Canis lupus DARS1 (Aspartate--tRNA ligase, cytoplasmic)

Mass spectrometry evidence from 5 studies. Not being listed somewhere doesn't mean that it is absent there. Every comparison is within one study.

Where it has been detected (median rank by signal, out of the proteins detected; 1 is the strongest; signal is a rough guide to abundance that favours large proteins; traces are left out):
  mammary tumor | #260 of 2000 (1 study)
  endothelial colony-forming cells | #1200 of 7200 (1 study)
  MDCK cells (Canis lupus familiaris with Influenza A virus) | #780 of 1300 (1 study)
  SI-6 cells (Canis lupus familiaris with Influenza A virus) | #790 of 1300 (1 study)

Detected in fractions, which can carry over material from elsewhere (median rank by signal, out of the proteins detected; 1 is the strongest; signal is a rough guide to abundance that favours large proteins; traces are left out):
  dog uterine stromal cells, extracellular vesicles | #400 of 2200 (1 study)
  jejunum, mucus | #580 of 3500 (1 study)
  duodenum, mucus | #670 of 3300 (1 study)
  ileum, mucus | #720 of 3100 (1 study)
  distal colon, mucus | #800 of 3600 (1 study)
  proximal colon, mucus | #780 of 3200 (1 study)